Title: Sphingomyelin

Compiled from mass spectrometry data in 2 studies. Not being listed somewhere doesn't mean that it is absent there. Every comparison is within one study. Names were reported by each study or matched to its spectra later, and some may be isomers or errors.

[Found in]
clear cell renal cell carcinoma (Homo sapiens)  1 study
kidney (Homo sapiens)  1 study
blood serum (Mus musculus)  1 study